Complex III inhibition in human 143B osteosarcoma cells: polar metabolite changes

Wild-type human 143B osteosarcoma cells were treated for 24 hours with antimycin A and myxothiazol, two inhibitors of respiratory complex III, and compared with cells given ethanol vehicle. Complex III reoxidises ubiquinol. Blocking it therefore also stalls mitochondrial DHODH, the enzyme that turns dihydroorotate into orotate in the de novo pyrimidine pathway. Polar metabolites were measured by HILIC liquid chromatography–mass spectrometry.

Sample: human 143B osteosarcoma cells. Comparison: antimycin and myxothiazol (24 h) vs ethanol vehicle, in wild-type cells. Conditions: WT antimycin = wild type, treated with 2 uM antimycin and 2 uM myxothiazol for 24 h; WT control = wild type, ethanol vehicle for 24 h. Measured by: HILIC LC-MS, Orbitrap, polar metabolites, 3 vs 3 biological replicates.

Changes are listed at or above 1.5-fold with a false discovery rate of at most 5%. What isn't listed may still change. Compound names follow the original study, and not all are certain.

Of 141 compounds tested, 18 were higher and 24 lower in “WT antimycin” than in “WT control”.

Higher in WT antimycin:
Compound	Fold	Consistent replicates
Carbamoylaspartic acid	1300×	3/3
Dihydroorotic acid	840×	3/3
Saccharopine	27×	3/3
Succinic acid	17×	3/3
CAR 4:0;3OH	10×	3/3
N-Acetylneuraminic acid	7.6×	3/3
CAR 2:0	6.6×	3/3
2-Hydroxyglutaric acid	5.6×	3/3
Orotic acid	3.9×	3/3
Itaconic acid	3×	3/3
Dihydroxyacetone phosphate or Glyceraldehyde phosphate	2.9×	3/3
Lactic acid	2.7×	3/3
S-Adenosylmethionine	2.7×	3/3
4a-Carbinolamine tetrahydrobiopterin	2.2×	3/3
2-Oxoglutaric acid	2×	3/3
Pantothenic acid	1.9×	3/3
Deoxycytidine	1.7×	3/3
CAR 3:0;2Me	1.7×	3/3

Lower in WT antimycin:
Metabolite	Fold	Consistent replicates
UDP-glucose	16×	3/3
UMP	12×	3/3
CDP	12×	3/3
CTP	11×	3/3
Cyclic CMP	9.1×	3/3
UTP	7.8×	3/3
dTTP (tentative)	7.3×	3/3
N-Acetylaspartylglutamic acid	4.5×	3/3
Adenosine	4.4×	3/3
N-Acetylaspartic acid	3.8×	3/3
Trigonelline	3.7×	3/3
UDP-glucuronic acid	3.7×	3/3
UDP-N-acetylglucosamine	3.5×	3/3
trans-Aconitic acid (tentative)	3.5×	3/3
Aspartic acid	3.1×	3/3
N-Acetylserotonin	3.1×	3/3
CAR 3:0	2.9×	3/3
gamma-Glutamylcysteine	2.4×	3/3
Phosphoserine	2.3×	3/3
Hexose phosphate	2.1×	3/3
Citric acid	1.9×	3/3
Argininosuccinic acid	1.8×	3/3
AMP	1.7×	3/3
CAR 4:0;Me	1.6×	3/3

Carbamoylaspartate and dihydroorotate, intermediates upstream of DHODH, build up roughly 800- to 1,300-fold. They sit near the detection limit in untreated cells, so these folds are inflated. UMP, UTP, CTP, CDP and dTTP fall, and rising succinate, 2-hydroxyglutarate and lactate with falling aspartate mark the loss of respiration.